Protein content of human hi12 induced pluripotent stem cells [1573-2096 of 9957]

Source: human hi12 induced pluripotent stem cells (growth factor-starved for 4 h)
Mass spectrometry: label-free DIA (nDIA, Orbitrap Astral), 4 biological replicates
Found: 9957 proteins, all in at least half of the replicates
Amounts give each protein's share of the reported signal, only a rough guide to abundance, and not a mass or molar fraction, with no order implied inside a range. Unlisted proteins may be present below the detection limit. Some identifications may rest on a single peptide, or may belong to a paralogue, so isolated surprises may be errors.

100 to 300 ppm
ATP6V1G2 [O95670]
CCAR1 [Q8IX12]
CCNB1 [P14635]
CISD2 [Q8N5K1]
CLASP1 [Q7Z460]
CLDN4 [O14493]
COPS2 [P61201]
CPS1 [P31327]
CTSZ [Q9UBR2]
CZIB [Q9NWV4]
DLAT [P10515]
DNASE2 [O00115]
DNM3 [Q9UQ16]
EFHD2 [Q96C19]
FKBP2 [P26885]
GEMIN5 [Q8TEQ6]
GRB2 [P62993]
H1-10 [Q92522]
HIBCH [Q6NVY1]
IRGQ [Q8WZA9]
KIF2C [Q99661]
LANCL1 [O43813]
LMAN1 [P49257]
LOC102724159 [A0A0B4J2E5]
LUC7L3 [O95232]
MAGED2 [Q9UNF1]
NAXE [Q8NCW5]
NDUFS3 [O75489]
NOB1 [Q9ULX3]
NUDCD2 [Q8WVJ2]
OGDH [Q02218]
OSGEP [Q9NPF4]
PLOD2 [O00469]
POLDIP2 [Q9Y2S7]
PPM1B [O75688]
PPP3CA [Q08209]
PRIM1 [P49642]
PTK7 [Q13308]
PYCARD [Q9ULZ3]
RBM17 [Q96I25]
RBM42 [Q9BTD8]
RFC5 [P40937]
RPS29 [P62273]
SEC23IP [Q9Y6Y8]
SERPINB4 [P48594]
SIX5 [Q8N196]
SNX5 [Q9Y5X3]
TM9SF4 [Q92544]
UBE2T [Q9NPD8]
WDR33 [Q9C0J8]
XPO7 [Q9UIA9]
ZC3H11A [O75152]

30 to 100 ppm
ABCF2 [Q9UG63]
ABHD12 [Q8N2K0]
ACADVL [P49748]
ACSL4 [O60488]
ACY1 [Q03154]
ADK [P55263]
AFDN [P55196]
AGFG1 [P52594]
AGK [Q53H12]
ALCAM [Q13740]
ALDH4A1 [P30038]
ANK3 [Q12955]
ANXA13 [P27216]
AP2S1 [P53680]
AP3D1 [O14617]
AP3M1 [Q9Y2T2]
APOL4 [Q9BPW4]
APP [P05067]
AQR [O60306]
ARFGAP1 [Q8N6T3]
ARFGAP2 [Q8N6H7]
ARFGEF1 [Q9Y6D6]
ARGLU1 [Q9NWB6]
ARHGAP17 [Q68EM7]
ARID3B [Q8IVW6]
ARL6IP4 [Q66PJ3]
ARMC6 [Q6NXE6]
ASS1 [P00966]
ATAD1 [Q8NBU5]
ATAD3B [Q5T9A4]
ATG3 [Q9NT62]
ATP13A1 [Q9HD20]
ATP6V1G1 [O75348]
BAZ1B [Q9UIG0]
BCL2L1 [Q07817]
BCL2L13 [Q9BXK5]
BMS1 [Q14692]
BOP1 [Q14137]
BROX [Q5VW32]
C12orf57 [Q99622]
CA2 [P00918]
CASP6 [P55212]
CAVIN1 [Q6NZI2]
CCDC124 [Q96CT7]
CCDC47 [Q96A33]
CCN1 [O00622]
CCNK [O75909]
CD151 [P48509]
CD2BP2 [O95400]
CDC123 [O75794]
CDK11B [P21127]
CDK2 [P24941]
CELF1 [Q92879]
CENPF [P49454]
CERS2 [Q96G23]
CFAP20 [Q9Y6A4]
CFAP210 [Q0VFZ6]
CFDP1 [Q9UEE9]
CHAF1B [Q13112]
CHCHD1 [Q96BP2]
CHTOP [Q9Y3Y2]
CLPTM1 [O96005]
CLPTM1L [Q96KA5]
CLTB [P09497]
CNN1 [P51911]
CNOT2 [Q9NZN8]
COA3 [Q9Y2R0]
COPS3 [Q9UNS2]
CORO1A [P31146]
CSK [P41240]
CSNK1A1 [P48729]
CSNK2A2 [P19784]
CSTF1 [Q05048]
CSTF3 [Q12996]
CTBP1 [Q13363]
CTH [P32929]
CTNNBL1 [Q8WYA6]
CTR9 [Q6PD62]
CUL1 [Q13616]
CUL3 [Q13618]
CUL4B [Q13620]
CYP2S1 [Q96SQ9]
DBNL [Q9UJU6]
DCK [P27707]
DCPS [Q96C86]
DCTN1 [Q14203]
DDX54 [Q8TDD1]
DFFA [O00273]
DHCR7 [Q9UBM7]
DHX30 [Q7L2E3]
DHX36 [Q9H2U1]
DHX57 [Q6P158]
DNAAF5 [Q86Y56]
DNAJC10 [Q8IXB1]
DNAJC2 [Q99543]
DNAJC3 [Q13217]
DNMT3B [Q9UBC3]
DNPEP [Q9ULA0]
DR1 [Q01658]
DRG2 [P55039]
DTD1 [Q8TEA8]
DUSP23 [Q9BVJ7]
DYNLL2 [Q96FJ2]
ECHDC1 [Q9NTX5]
ECI1 [P42126]
EHD1 [Q9H4M9]
EIF1 [P41567]
EIF2B1 [Q14232]
EIF2B3 [Q9NR50]
EIF4E [P06730]
EIF4EBP1 [Q13541]
ELP2 [Q6IA86]
ELP3 [Q9H9T3]
EMC1 [Q8N766]
EMC2 [Q15006]
ENO2 [P09104]
ENY2 [Q9NPA8]
EPS15 [P42566]
ERBB4 [Q15303]
EXOSC6 [Q5RKV6]
FAF2 [Q96CS3]
FAH [P16930]
FAM162A [Q96A26]
FAM98A [Q8NCA5]
FANCI [Q9NVI1]
FDXR [P22570]
FHL2 [Q14192]
FIP1L1 [Q6UN15]
FKBP11 [Q9NYL4]
FKBP8 [Q14318]
FKBP9 [O95302]
FLAD1 [Q8NFF5]
FLOT1 [O75955]
FLOT2 [Q14254]
FNTA [P49354]
FOXRED1 [Q96CU9]
FRMD4B [Q9Y2L6]
FTSJ3 [Q8IY81]
GAL3ST4 [Q96RP7]
GALNT7 [Q86SF2]
GAPVD1 [Q14C86]
GATD3 [P0DPI2]
GCDH [Q92947]
GCLC [P48506]
GCLM [P48507]
GET4 [Q7L5D6]
GIGYF2 [Q6Y7W6]
GJA1 [P17302]
GLA [P06280]
GLMN [Q92990]
GLTP [Q9NZD2]
GLUL [P15104]
GMDS [O60547]
GMPR [P36959]
GNL1 [P36915]
GNPDA1 [P46926]
GNPNAT1 [Q96EK6]
GORASP2 [Q9H8Y8]
GPN1 [Q9HCN4]
GPX4 [P36969]
GRWD1 [Q9BQ67]
GSDMD [P57764]
GTF2F2 [P13984]
HACL1 [Q9UJ83]
HAT1 [O14929]
HDDC2 [Q7Z4H3]
HELLS [Q9NRZ9]
HERC4 [Q5GLZ8]
HGS [O14964]
HK2 [P52789]
HLA-B [P01889]
HMOX2 [P30519]
HNRNPLL [Q8WVV9]
HNRNPUL2 [Q1KMD3]
HSPA13 [P48723]
HTATIP2 [Q9BUP3]
HTT [P42858]
HYPK [Q9NX55]
IFITM3 [Q01628]
IGF2R [P11717]
IMP3 [Q9NV31]
ISG15 [P05161]
ISOC1 [Q96CN7]
ITGB5 [P18084]
ITPA [Q9BY32]
IVD [P26440]
KDM1A [O60341]
KDM3B [Q7LBC6]
KLC1 [Q07866]
KTN1 [Q86UP2]
LAD1 [O00515]
LAMP2 [P13473]
LAMTOR1 [Q6IAA8]
LAMTOR5 [O43504]
LANCL2 [Q9NS86]
LETM1 [O95202]
LGALS1 [P09382]
LIG1 [P18858]
LIN7C [Q9NUP9]
LRPAP1 [P30533]
LSM12 [Q3MHD2]
LSM14A [Q8ND56]
LSM5 [Q9Y4Y9]
LSS [P48449]
LTV1 [Q96GA3]
LYAR [Q9NX58]
LZIC [Q8WZA0]
MAK16 [Q9BXY0]
MAP2K1 [Q02750]
MAP2K2 [P36507]
MAPK1IP1L [Q8NDC0]
MAPK3 [P27361]
MBOAT7 [Q96N66]
MCAM [P43121]
MCOLN3 [Q8TDD5]
ME3 [Q16798]
MEMO1 [Q9Y316]
MESD [Q14696]
METAP1 [P53582]
METAP2 [P50579]
METTL13 [Q8N6R0]
MIX23 [Q4VC31]
MMP14 [P50281]
MOV10 [Q9HCE1]
MRE11 [P49959]
MRPL1 [Q9BYD6]
MRPL14 [Q6P1L8]
MRPL15 [Q9P015]
MRPL17 [Q9NRX2]
MRPL18 [Q9H0U6]
MRPL20 [Q9BYC9]
MRPL21 [Q7Z2W9]
MRPL22 [Q9NWU5]
MRPL3 [P09001]
MRPL37 [Q9BZE1]
MRPL38 [Q96DV4]
MRPL43 [Q8N983]
MRPL45 [Q9BRJ2]
MRPL49 [Q13405]
MRPS15 [P82914]
MRPS16 [Q9Y3D3]
MRPS22 [P82650]
MRPS28 [Q9Y2Q9]
MRPS9 [P82933]
MSI2 [Q96DH6]
MT-ATP6 [P00846]
MTA2 [O94776]
MTA3 [Q9BTC8]
MTCH1 [Q9NZJ7]
MYO1B [O43795]
MYOF [Q9NZM1]
MYPN [Q86TC9]
NAA25 [Q14CX7]
NCAPD2 [Q15021]
NCAPG [Q9BPX3]
NCAPH [Q15003]
NCDN [Q9UBB6]
NCK1 [P16333]
NCKAP1 [Q9Y2A7]
NCLN [Q969V3]
NDRG3 [Q9UGV2]
NDUFA10 [O95299]
NDUFA2 [O43678]
NDUFA4 [O00483]
NDUFA9 [Q16795]
NDUFAB1 [O14561]
NDUFB3 [O43676]
NDUFB4 [O95168]
NDUFB9 [Q9Y6M9]
NDUFS2 [O75306]
NDUFS7 [O75251]
NDUFS8 [O00217]
NDUFV2 [P19404]
NECTIN2 [Q92692]
NEK9 [Q8TD19]
NELFA [Q9H3P2]
NFS1 [Q9Y697]
NFYC [Q13952]
NIF3L1 [Q9GZT8]
NIFK [Q9BYG3]
NIPSNAP1 [Q9BPW8]
NIT2 [Q9NQR4]
NOL11 [Q9H8H0]
NPLOC4 [Q8TAT6]
NQO2 [P16083]
NT5C2 [P49902]
NT5DC2 [Q9H857]
NTPCR [Q9BSD7]
NUCKS1 [Q9H1E3]
NUDCD1 [Q96RS6]
NUDT3 [O95989]
NUFIP2 [Q7Z417]
NUP133 [Q8WUM0]
NUP214 [P35658]
NUP62 [P37198]
NXN [Q6DKJ4]
OGA [O60502]
ORC4 [O43929]
OSBP [P22059]
OSBPL10 [Q9BXB5]
OSBPL9 [Q96SU4]
OSTF1 [Q92882]
OXA1L [Q15070]
P3H1 [Q32P28]
P4HA1 [P13674]
PAAF1 [Q9BRP4]
PAF1 [Q8N7H5]
PAK1IP1 [Q9NWT1]
PAK2 [Q13177]
PALS2 [Q9NZW5]
PAPOLA [P51003]
PAWR [Q96IZ0]
PAXBP1 [Q9Y5B6]
PDE12 [Q6L8Q7]
PDHX [O00330]
PDPR [Q8NCN5]
PDS5A [Q29RF7]
PDXDC1 [Q6P996]
PFDN4 [Q9NQP4]
PGM1 [P36871]
PGM2L1 [Q6PCE3]
PGM3 [O95394]
PGP [A6NDG6]
PHAX [Q9H814]
PHF6 [Q8IWS0]
PIK3CG [P48736]
PLAA [Q9Y263]
PLCB3 [Q01970]
PLCXD2 [Q0VAA5]
PLK1 [P53350]
POFUT2 [Q9Y2G5]
POLA1 [P09884]
POLD1 [P28340]
POLDIP3 [Q9BY77]
POLR1C [O15160]
POLR1D [P0DPB6]
POLR2C [P19387]
POLR2F [P61218]
POLR2I [P36954]
POLR2J2 [Q9GZM3]
PPCS [Q9HAB8]
PPIL4 [Q8WUA2]
PPP1R10 [Q96QC0]
PPP1R14B [Q96C90]
PPP1R7 [Q15435]
PPP2R5C [Q13362]
PPP4R1 [Q8TF05]
PPP4R3A [Q6IN85]
PPP6R3 [Q5H9R7]
PREP [P48147]
PRIM2 [P49643]
PRKACB [P22694]
PRKAR2A [P13861]
PRKRA [O75569]
PRPF3 [O43395]
PRPF31 [Q8WWY3]
PRPSAP1 [Q14558]
PRRC2A [P48634]
PSMD9 [O00233]
PSMF1 [Q92530]
PSMG2 [Q969U7]
PTBP3 [O95758]
PTGES2 [Q9H7Z7]
PTK2 [Q05397]
PTRH2 [Q9Y3E5]
PUM3 [Q15397]
PWP1 [Q13610]
PYGL [P06737]
QPRT [Q15274]
RAB18 [Q9NP72]
RAB3D [O95716]
RAB3GAP2 [Q9H2M9]
RAB6D [Q53S08]
RAB9A [P51151]
RABGGTB [P53611]
RAD50 [Q92878]
RALB [P11234]
RAVER1 [Q8IY67]
RBM10 [P98175]
RBM12 [Q9NTZ6]
RBM34 [P42696]
RBP1 [P09455]
RBPMS2 [Q6ZRY4]
RBX1 [P62877]
RFC3 [P40938]
RGPD4 [Q7Z3J3]
RHOT2 [Q8IXI1]
RNMT [O43148]
RPA3 [P35244]
RPL22L1 [Q6P5R6]
RPP30 [P78346]
RPS4Y1 [P22090]
RRAS2 [P62070]
SACM1L [Q9NTJ5]
SAMM50 [Q9Y512]
SAP18 [O00422]
SARS2 [Q9NP81]
SDCBP [O00560]
SDHA [P31040]
SEC13 [P55735]
SEC24D [O94855]
SEC61A2 [Q9H9S3]
SEC63 [Q9UGP8]
SEH1L [Q96EE3]
SEPTIN10 [Q9P0V9]
SF3B4 [Q15427]
SGPL1 [O95470]
SH3PXD2B [A1X283]
SLC35B2 [Q8TB61]
SMAP [O00193]
SMCHD1 [A6NHR9]
SNAP23 [O00161]
SNRNP40 [Q96DI7]
SPART [Q8N0X7]
SPATS2L [Q9NUQ6]
SPCS1 [Q9Y6A9]
SQSTM1 [Q13501]
SRSF5 [Q13243]
STT3B [Q8TCJ2]
STUB1 [Q9UNE7]
STX7 [O15400]
SUCLA2 [Q9P2R7]
SUPT5H [O00267]
TAX1BP3 [O14907]
TBCD [Q9BTW9]
TBCE [Q15813]
TBRG4 [Q969Z0]
TEX10 [Q9NXF1]
THOC2 [Q8NI27]
THOC3 [Q96J01]
TIMM8B [Q9Y5J9]
TMA7B [A0A024R1R8]
TMED5 [Q9Y3A6]
TMEM245 [Q9H330]
TMSB15B [A0A087X1C1]
TOMM5 [Q8N4H5]
TOMM7 [Q9P0U1]
TP53I3 [Q53FA7]
TPX2 [Q9ULW0]
TRIM25 [Q14258]
TRMT1 [Q9NXH9]
TRMT112 [Q9UI30]
TSFM [P43897]
TSR1 [Q2NL82]
TTK [P33981]
TUBG1 [P23258]
TWF1 [Q12792]
TXLNG [Q9NUQ3]
UBA6 [A0AVT1]
UBE2A [P49459]
UBE2S [Q16763]
UBQLN1 [Q9UMX0]
UCHL3 [P15374]
UFM1 [P61960]
UGGT1 [Q9NYU2]
UNC45A [Q9H3U1]
USP39 [Q53GS9]
USP9X [Q93008]
UTP14A [Q9BVJ6]
VAPB [O95292]
VASP [P50552]
VKORC1L1 [Q8N0U8]
VPS29 [Q9UBQ0]
VRK1 [Q99986]
WASHC5 [Q12768]
XPOT [O43592]
YARS2 [Q9Y2Z4]
ZC3H14 [Q6PJT7]
ZC3H15 [Q8WU90]
ZNF326 [Q5BKZ1]
ZNF638 [Q14966]
ZNRD2 [O60232]